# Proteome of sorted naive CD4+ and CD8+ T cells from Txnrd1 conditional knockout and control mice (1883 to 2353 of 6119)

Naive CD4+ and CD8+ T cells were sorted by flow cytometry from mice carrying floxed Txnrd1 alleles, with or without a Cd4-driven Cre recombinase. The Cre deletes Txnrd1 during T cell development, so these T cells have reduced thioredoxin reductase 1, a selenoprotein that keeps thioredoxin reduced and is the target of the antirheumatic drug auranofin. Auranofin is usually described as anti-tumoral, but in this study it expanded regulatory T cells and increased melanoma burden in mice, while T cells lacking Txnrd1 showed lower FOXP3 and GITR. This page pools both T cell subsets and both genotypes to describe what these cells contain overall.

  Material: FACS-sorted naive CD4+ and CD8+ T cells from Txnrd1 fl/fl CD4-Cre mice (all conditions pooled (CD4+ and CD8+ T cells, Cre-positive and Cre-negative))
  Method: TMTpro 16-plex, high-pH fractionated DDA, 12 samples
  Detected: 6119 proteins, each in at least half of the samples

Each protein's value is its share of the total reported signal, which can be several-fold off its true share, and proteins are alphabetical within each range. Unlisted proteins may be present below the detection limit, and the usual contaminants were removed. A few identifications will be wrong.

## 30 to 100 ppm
Abcd3 [P55096]; Acat2 [Q8CAY6]; Acbd3 [Q8BMP6]; Add3 [Q9QYB5]; Adi1 [Q99JT9]; Ado [Q6PDY2]; Agfg1 [Q8K2K6]; Agpat3 [Q9D517]; Akr1b10 [G5E895]; Akt1 [P31750]; Alad [P10518]; Aldh16a1 [Q571I9]; Aldh6a1 [Q9EQ20].
Anapc1 [P53995]; Anxa1 [P10107]; Apaf1 [O88879]; Appl1 [Q8K3H0]; Arfgef1 [G3X9K3]; Arfgef2 [A2A5R2]; Arhgef7 [Q9ES28]; Arid1b [E9Q4N7]; Arl14ep [Q8BIX3]; Arl3 [Q9WUL7]; Arl6ip5 [Q8R5J9]; Arpc5l [Q9D898]; Ascc3 [E9PZJ8].
Asrgl1 [Q8C0M9]; Atad2b [E9Q166]; Atl2 [Q6PA06]; Atp5mk [Q78IK2]; Atp5pf [P97450]; Atxn10 [P28658]; Auh [Q9JLZ3]; B2m [P01887]; Babam2 [Q8K3W0]; Bin1 [O08539]; Bola2 [Q8BGS2]; Brd1 [G5E8P1]; Brd3 [Q8K2F0].
Brd7 [O88665]; Bysl [O54825]; Calu [O35887]; Camk2d [Q6PHZ2]; Capn2 [O08529]; Carm1 [Q9WVG6]; Carmil2 [Q3V3V9]; Cars1 [Q9ER72]; Casp3 [P70677]; Casp6 [O08738]; Ccdc88c [Q6VGS5]; Ccnt1 [Q9QWV9]; Cd2ap [Q9JLQ0].
Cdc42 [P60766]; Cdk12 [Q14AX6]; Cebpz [P53569]; Cenpc [P49452]; Cep135 [Q6P5D4]; Cep170 [Q6A065]; Cetn2 [Q9R1K9]; Cfdp1 [O88271]; Cggbp1 [Q8BHG9]; Chaf1b [Q9D0N7]; Chmp1a [Q921W0]; Chmp1b1 [Q99LU0]; Chmp1b2 [Q9CQD4].
Chmp3 [Q9CQ10]; Cip2a [Q8BWY9]; Clasp1 [Q80TV8]; Clpp [O88696]; Cmpk2 [Q3U5Q7]; Cnn3 [Q9DAW9]; Coro2a [Q8C0P5]; Cpne3 [Q8BT60]; Cpsf7 [Q8BTV2]; Cpt2 [P52825]; Cr1l [Q64735]; Creld2 [Q9CYA0]; Crlf3 [Q9Z2L7].
Crocc [Q8CJ40]; Csnk1a1 [Q8BK63]; Ctdp1 [Q7TSG2]; Ctdspl2 [Q8BG15]; Ctsa [P16675]; Ctsc [P97821]; Ctss [O70370]; Cul1 [Q9WTX6]; Cul2 [Q9D4H8]; Cwc22 [Q8C5N3]; Cyb5b [Q9CQX2]; Cyp51a1 [Q8K0C4]; Dcaf7 [P61963].
Dck [P43346]; Dctn2 [Q99KJ8]; Ddx41 [Q91VN6]; Ddx47 [Q9CWX9]; Dguok [Q9QX60]; Dis3l2 [Q8CI75]; Dnajc2 [P54103]; Dpm1 [O70152]; Dpp9 [Q8BVG4]; Dr1 [Q91WV0]; Dync1i2 [O88487]; Dyrk1a [Q61214]; Ech1 [O35459].
Edc3 [Q8K2D3]; Edf1 [Q9JMG1]; Eif2b2 [Q99LD9]; Eif4e [P63073]; Eif6 [O55135]; Elp3 [Q9CZX0]; Emc3 [Q99KI3]; Emd [O08579]; Epx [P49290]; Erbin [Q80TH2]; Ermp1 [Q3UVK0]; Esd [Q9R0P3]; Esf1 [Q3V1V3].
Ets1 [P27577]; Exog [Q8C163]; Exosc6 [Q8BTW3]; Faf1 [P54731]; Fam107b [Q3TGF2]; Fam32a [Q9CR80]; Far1 [Q922J9]; Fis1 [Q9CQ92]; Fkbp1a [P26883]; Fnta [Q61239]; Foxk1 [P42128]; Fryl [F8VQ05]; Gapvd1 [Q6PAR5].
Gbp6 [A0A0G2JDV3]; Gcc2 [Q8CHG3]; Gdi1 [P50396]; Gfus [P23591]; Gigyf2 [Q6Y7W8]; Gk [Q64516]; Gltp [Q9JL62]; Gmds [Q8K0C9]; Gmip [Q6PGG2]; Gmpr2 [Q99L27]; Gnai3 [Q9DC51]; Gnpda1 [O88958]; Gpatch8 [A2A6A1].
Gpkow [Q56A08]; Gps1 [Q99LD4]; Gse1 [Q3U3C9]; Gss [P51855]; Gsto1 [O09131]; Gtf2b [P62915]; Gtpbp1 [O08582]; Gzma [P11032]; H2-K1 [P01901]; H2-Q7/H2-Q9 [P14429]; H2bc4/H2bc9/H2bc14 [Q6ZWY9]; H2bu2/H2bc26 [Q9D2U9]; Hars2 [Q99KK9].
Hccs [P53702]; Hdgfl2 [Q3UMU9]; Hdhd5 [Q91WM2]; Herc4 [Q6PAV2]; Hexa [P29416]; Hexb [P20060]; Hgs [Q99LI8]; Hira [Q61666]; Hmgcs1 [Q8JZK9]; Hpf1 [Q8CFE2]; Ifi203 [E9QAN9]; Ifit1 [Q64282]; Ikbkb [O88351].
Inpp1 [P49442]; Inpp5b [Q8K337]; Ints10 [Q8K2A7]; IntS13 [Q8QZV7]; Ints6 [Q6PCM2]; Ipo11 [Q8K2V6]; Isoc1 [Q91V64]; Itgb1 [P09055]; Itpa [Q9D892]; Kdm5a [Q3UXZ9]; Kmt2a [P55200]; Kpna1 [Q60960]; Lamp2 [P17047].
Ldah [Q8BVA5]; Lgals3bp [Q07797]; Lsm4 [Q9QXA5]; Lypla1 [P97823]; Lzic [Q8K3C3]; Magt1 [Q9CQY5]; Man2a1 [P27046]; Man2b1 [O09159]; Maoa [Q64133]; Map1s [Q8C052]; Mark2 [Q05512]; Mbd3 [Q9Z2D8]; Mcm3ap [Q9WUU9].
Mcpt4 [P21812]; Mdc1 [Q5PSV9]; Memo1 [Q91VH6]; Men1 [O88559]; Mien1 [Q9CQ86]; Mif [P34884]; Mmut [P16332]; Mphosph8 [Q3TYA6]; Mpp1 [P70290]; Mrpl1 [Q99N96]; Mrpl14 [Q9D1I6]; Mrpl15 [Q9CPR5]; Mrpl2 [Q9D773].
Mrpl21 [Q9D1N9]; Mrpl23 [O35972]; Mrpl3 [Q99N95]; Mrpl39 [Q9JKF7]; Mrpl45 [Q9D0Q7]; Mrps5 [Q99N87]; Mrps9 [Q9D7N3]; Msra [Q9D6Y7]; Mtatp6 [P00848]; Mtco1 [P00397]; Mtpap [Q9D0D3]; Naa40 [Q8VE10]; Nab2 [Q61127].
Nae1 [Q8VBW6]; Naxe [Q8K4Z3]; Ncbp3 [Q8BZR9]; Nceh1 [Q8BLF1]; Ncor2 [Q9WU42]; Ndufa12 [Q7TMF3]; Ndufa7 [Q9Z1P6]; Ndufb10 [Q9DCS9]; Ndufb7 [Q9CR61]; Ndufc2 [Q9CQ54]; Ndufs5 [Q99LY9]; Ndufs8 [Q8K3J1]; Nek9 [Q8K1R7].
Nelfa [Q8BG30]; Nelfb [Q8C4Y3]; Nif3l1 [Q9EQ80]; Nifk [Q91VE6]; Nit1 [Q8VDK1]; Nlrc3 [Q5DU56]; Nme1 [P15532]; Nmi [O35309]; Noc3l [Q8VI84]; Nol10 [Q5RJG1]; Nop10 [Q9CQS2]; Npc2 [Q9Z0J0]; Npm3 [Q9CPP0].
Nrf1 [Q99K73]; Nrm [Q8VC65]; Nsd3 [Q6P2L6]; Nt5c [Q9JM14]; Nt5c2 [Q3V1L4]; Nt5c3b [Q3UFY7]; Nucks1 [Q80XU3]; Nudcd3 [Q8R1N4]; Nufip2 [Q5F2E7]; Nup43 [P59235]; Osbp [Q3B7Z2]; Osbpl11 [Q8CI95]; Osgep [Q8BWU5].
Otub1 [Q7TQI3]; Otulinl [Q3TVP5]; Paip2 [Q9D6V8]; Pam16 [Q9CQV1]; Pan3 [Q640Q5]; Patz1 [Q5NBY9]; Pcbd2 [Q9CZL5]; Pck2 [Q8BH04]; Pclaf [Q9CQX4]; Pcm1 [Q9R0L6]; Pdap1 [Q3UHX2]; Pdk1 [Q8BFP9]; Pdlim2 [Q8R1G6].
Pdpk1 [Q9Z2A0]; Pdxk [Q8K183]; Pepd [Q11136]; Pfdn1 [Q9CWM4]; Pgls [Q9CQ60]; Phax [Q9JJT9]; Phf10 [Q9D8M7]; Phf14 [Q9D4H9]; Phf6 [Q9D4J7]; Phip [Q8VDD9]; Picalm [Q7M6Y3]; Pigs [Q6PD26]; Pin1 [Q9QUR7].
Plk1 [Q07832]; Polb [Q8K409]; Pold2 [O35654]; Poldip2 [Q91VA6]; Polr2g [P62488]; Pop1 [Q9D4G5]; Ppme1 [Q8BVQ5]; Ppp1r10 [Q80W00]; Ppp1r18 [Q8BQ30]; Ppp4r2 [Q0VGB7]; Pqbp1 [Q91VJ5]; Prcp [Q7TMR0]; Prps2 [Q9CS42].
Prpsap1 [Q9D0M1]; Psd4 [Q8BLR5]; Psmb4 [P99026]; Psmb7 [P70195]; Psmb9 [A0A0R4J256]; Psmd10 [Q9Z2X2]; Psmd9 [Q9CR00]; Psme3 [P61290]; Psme3ip1 [Q91WE2]; Pstpip1 [P97814]; Ptpn7 [Q8BUM3]; Ptrh2 [Q8R2Y8]; Pwp1 [Q99LL5].
Pwp2 [Q8BU03]; Pym1 [Q8CHP5]; Q3TQI7 (Splicing factor C9orf78 homolog); Q80X32 (UPF0461 protein C5orf24 homolog); QNG1 [G3X8U3]; Qrich1 [Q3UA37]; Rab1b [Q9D1G1]; Rab27a [Q9ERI2]; Rab35 [Q6PHN9]; Rab3gap2 [Q8BMG7]; Rab5a [Q9CQD1]; Rab8b [P61028]; Rad23a [P54726].
Rala [P63321]; Rap2c/Rap2a [Q8BU31]; Rapgef6 [Q5NCJ0]; Rasa3 [Q60790]; Rasgrp2 [Q9QUG9]; Rbl1 [Q64701]; Rbm5 [Q91YE7]; Rbm7 [Q9CQT2]; Rbm8a [Q9CWZ3]; Rcl1 [Q9JJT0]; Rcor1 [Q8CFE3]; Rela [Q04207]; Rer1 [Q9CQU3].
Rexo2 [Q9D8S4]; Rexo4 [Q6PAQ4]; Rfx1 [P48377]; Rgs10 [Q9CQE5]; Rhot2 [Q8JZN7]; Ripk1 [Q60855]; Ripk3 [Q9QZL0]; Rnaseh2a [Q9CWY8]; Rnf2 [Q9CQJ4]; Rpia [P47968]; Rpl22 [P67984]; Rpl37 [Q9D823]; Rpl7l1 [Q9D8M4].
Rps20 [P60867]; Rps6ka5 [Q8C050]; Rrp15 [Q9CYX7]; Rrp1b [Q91YK2]; Sbf1 [Q6ZPE2]; Scart2 [B3F5L5]; Sde2 [Q8K1J5]; Sdf2l1 [Q9ESP1]; Sec61b [Q9CQS8]; Selenoh [Q3UQA7]; Sema4d [O09126]; Serpinb9 [O08797]; Setd2 [E9Q5F9].
Setdb1 [O88974]; Sh3glb1 [Q9JK48]; Sirt7 [Q8BKJ9]; Skic3 [F8VPK0]; Skic8 [Q9ERF3]; Slc12a7 [Q9WVL3]; Slc25a1 [Q8JZU2]; Slc4a1ap [E9Q585]; Slu7 [Q8BHJ9]; Smap2 [Q7TN29]; Smarca2 [Q6DIC0]; Smarcad1 [Q04692]; Smc5 [Q8CG46].
Smc6 [Q924W5]; Smndc1 [Q8BGT7]; Smpd4 [A0A338P6S3]; Snrpc [Q62241]; Snrpf [P62307]; Snx27 [Q3UHD6]; Sord [Q64442]; Sos1/Sos2 [Q62245]; Sp1 [O89090]; Sp4 [Q62445]; Spag7 [Q7TNE3]; Spr [Q64105]; Srcap [A0A087WNL7].
Srp19 [Q9D7A6]; Srsf9 [Q9D0B0]; Stat5b [P42232]; Stk38 [Q91VJ4]; Strn3 [Q9ERG2]; Stx5 [Q8K1E0]; Stxbp2 [Q64324]; Suds3 [Q8BR65]; Sugp1 [Q8CH02]; Swap70 [Q6A028]; Taf4 [A0A2I3BPN6]; Taf6 [Q62311]; Tapt1 [Q4VBD2].
Tars2 [Q3UQ84]; Tasor [Q69ZR9]; Tbc1d10c [Q8C9V1]; Tbcd [Q8BYA0]; Tbl2 [Q9R099]; Tcf20 [Q9EPQ8]; Tdp1 [Q8BJ37]; Tecpr1 [Q80VP0]; Terf2ip [Q91VL8]; Tex10 [Q3URQ0]; Tfg [Q9Z1A1]; Thoc7 [Q7TMY4]; Timm13 [P62075].
Tmem209 [Q8BRG8]; Tmx2 [Q9D710]; Tnfaip8l2 [Q9D8Y7]; Tomm5 [B1AXP6]; Topbp1 [Q6ZQF0]; Tox4 [Q8BU11]; Tpm1 [Q8BP43]; Tpm2 [P58774]; Traf3ip3 [Q8C0G2]; Tram1 [Q91V04]; Trim25 [Q61510]; Trir [Q9D735]; Trmt5 [Q9D0C4].
Trmt6 [Q8CE96]; Tsc22d4 [Q9EQN3]; Ttc38 [A3KMP2]; Tubgcp2 [Q921G8]; Tut7 [Q5BLK4]; Ubash3a [Q3V3E1]; Ube2c [Q9D1C1]; Ube2e1/Ube2e2 [P52482]; Ube2s [Q921J4]; Ube2v2 [Q9D2M8]; Ube4b [Q9ES00]; Ubxn4 [Q8VCH8]; Uchl3/Uchl4 [Q9JKB1].
Uck2 [Q99PM9]; Ufc1 [Q9CR09]; Ufl1 [Q8CCJ3]; Unc13d [B2RUP2]; Upf2 [A2AT37]; Usp15 [Q8R5H1]; Usp47 [Q8BY87]; Utp11 [Q9CZJ1]; Utp18 [Q5SSI6]; Utrn [E9Q6R7]; Vac14 [Q80WQ2]; Vcl [Q64727]; Vcpip1 [Q8CDG3].
Vps13a [Q5H8C4]; Vps25 [Q9CQ80]; Vta1 [Q9CR26]; Wars1 [P32921]; Wbp11 [Q923D5]; Wdr70 [Q3TWF6]; Wdr76 [A6PWY4]; Wnk1 [P83741]; Ykt6 [Q9CQW1]; Ythdc1 [E9Q5K9]; Zc3h13 [E9Q784]; Zc3hc1 [Q80YV2]; Zmym2 [Q9CU65].
Zmynd8 [A2A482]; Znf22 [Q9ERU3]; Zpr1 [Q62384].